## orf19.13793 – Mitochondrial pyruvate carrier in Candida albicans

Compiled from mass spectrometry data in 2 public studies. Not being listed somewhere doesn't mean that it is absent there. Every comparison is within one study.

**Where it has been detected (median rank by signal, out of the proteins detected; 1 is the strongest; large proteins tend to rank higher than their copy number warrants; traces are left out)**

  cultured cells — rank 1600 of 3300 (1 study)
  bone marrow-derived macrophages (Mus musculus with Candida albicans) — rank 4900 of 9300 (1 study)

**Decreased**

  Candida albicans SC5314 cells; Spider medium vs YNB minimal medium: 2.8× (n=4)